## tagC (Putative major teichoic acid biosynthesis protein C), Bacillus subtilis

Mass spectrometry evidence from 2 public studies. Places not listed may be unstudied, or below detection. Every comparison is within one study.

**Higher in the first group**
- Bacillus subtilis 168 cells grown in LB; transition phase vs late exponential phase, (p)ppGpp0 mutant: quantified only in ppGpp0 transition (n=4)
- pellicle biofilm of Bacillus subtilis NCIB 3610; 20 h vs 8 h of biofilm growth: 19-fold (n=3)
- pellicle biofilm of Bacillus subtilis NCIB 3610; 32 h vs 8 h of biofilm growth: 64-fold (n=3)